# PF3D7_0102500 Erythrocyte binding antigen-181, Plasmodium falciparum [Q8I2B4]

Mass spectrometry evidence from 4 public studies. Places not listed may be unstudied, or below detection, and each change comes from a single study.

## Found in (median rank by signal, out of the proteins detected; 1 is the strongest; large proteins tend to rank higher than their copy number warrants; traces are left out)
  cultured cells (Plasmodium falciparum with Homo sapiens); rank 590 of 2500 (1 study)
  gametocytes; rank 940 of 4300 (1 study)
  cultured cells; rank 970 of 3800 (2 studies, 720 to 1200)
  asexual blood stage (Plasmodium falciparum with Homo sapiens); rank 2200 of 5900 (1 study)